== Vta1 (Vesicle trafficking 1) in Rattus norvegicus [A0A096MKH2] ==

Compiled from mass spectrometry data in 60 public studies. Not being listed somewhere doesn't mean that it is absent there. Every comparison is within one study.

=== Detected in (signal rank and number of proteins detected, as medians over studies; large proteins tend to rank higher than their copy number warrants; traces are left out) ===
  cerebral cortex | #690 of 3900 (1 study)
  blood | #440 of 1400 (1 study)
  kidney | #1100 of 6500 (2 studies, 1000 to 1200)
  lung | #1300 of 7600 (2 studies, 1000 to 1600)
  primitive heart tube | #1500 of 7100 (1 study)
  PC12 cells | #1100 of 3700 (2 studies, 1000 to 1100)
  INS-1E cells | #1400 of 6300 (2 studies, 1400 to 1500)
  glomerulus | #1400 of 6200 (1 study)
  cerebellar white matter | #1300 of 4900 (1 study)
  cerebellum molecular layer | #1400 of 5100 (1 study)
  cortical neurons | #1100 of 3300 (2 studies, 750 to 1500)
  heart primordium | #1700 of 7200 (1 study)
  brain | #1200 of 3300 (5 studies, 1000 to 1700)
  cultured neuronal cells | #1600 of 6300 (1 study)
  kidney tubules | #1600 of 5900 (1 study)
  Sertoli cells | #1400 of 4400 (1 study)
  medial amygdala | #1400 of 4500 (1 study)
  frontal cortex | #1600 of 5800 (2 studies, 1400 to 1700)
  testis | #1400 of 4400 (2 studies, 1100 to 1700)
  submandibular gland | #1500 of 4700 (1 study)
  hippocampus | #1500 of 4600 (8 studies, middle half 1100 to 1900)
  urine | #1100 of 1900 (1 study)
  neurointermediate lobe of pituitary | #2100 of 7400 (2 studies, 2000 to 2200)
  nucleus accumbens | #1900 of 5900 (2 studies, 1700 to 2100)
  bone marrow mesenchymal stromal cells | #2100 of 7300 (1 study)
  spinal cord | #2100 of 6700 (2 studies, 1500 to 2600)
  oligodendrocyte precursor cells | #1500 of 3400 (1 study)
  spinal dorsal horn | #1100 of 1700 (1 study)
  neocortex | #1600 of 3300 (1 study)
  skeletal muscle | #1600 of 3400 (1 study)
  INS-1 cells | #2000 of 5000 (1 study)
  spermatids | #1800 of 4200 (1 study)
  spermatocytes | #1800 of 4300 (1 study)
  thymus | #1800 of 3800 (1 study)
  NR8383 cells | #2200 of 6000 (1 study)
  medial prefrontal cortex | #2000 of 4500 (1 study)
  astrocytes | #1900 of 3700 (1 study)
  atrial cardiomyocytes | #2200 of 4400 (1 study)
  heart | #2300 of 4500 (4 studies, 1500 to 2800)
  R28 cells | #2300 of 4200 (1 study)
  prostate | #2300 of 3900 (1 study)
  liver | #2500 of 3700 (5 studies, 1900 to 3000)
  cardiomyocytes | #2900 of 4700 (2 studies, 2000 to 3700)
  right atrium | #3200 of 5700 (1 study)
  left atrium | #3300 of 5600 (1 study)

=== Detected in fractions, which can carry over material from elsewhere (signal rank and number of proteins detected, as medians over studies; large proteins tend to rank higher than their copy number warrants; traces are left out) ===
  INS-1E cells, cytoplasm | #680 of 6800 (1 study)
  frontal cortex, synaptosomes | #1500 of 6700 (1 study)

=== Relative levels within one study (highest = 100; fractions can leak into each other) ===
  kidney 100, lung 84, testis 77, skeletal muscle 44
  fractions of INS-1E cells: cytoplasm 100, whole 27, nucleus 5, membranes 2

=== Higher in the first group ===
  membrane-enriched fraction of rat L6 myoblast cell line differentiated into myotubes | 3 days of differentiation vs undifferentiated myoblasts | 1.3-fold (n=3)
  membrane-enriched fraction of rat L6 myoblast cell line differentiated into myotubes | 7-day myotubes vs undifferentiated myoblasts | 1.6-fold (n=3)
  lung tissue of rats | 6 h after oleic acid vs before treatment | 1.6-fold (n=3)

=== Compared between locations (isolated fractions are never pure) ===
  Rattus norvegicus | brain vs liver | 2.2-fold higher (n=3)
  Rattus norvegicus INS-1E cells | cytoplasm vs total lysate | 2.6-fold higher (n=3)
  Rattus norvegicus INS-1E cells | membrane fraction vs total lysate | 23-fold lower (n=3)
  Rattus norvegicus INS-1E cells | nucleus vs total lysate | 5.2-fold lower (n=3)
  Rattus norvegicus | leg muscle vs kidney | 2.1-fold lower (n=4)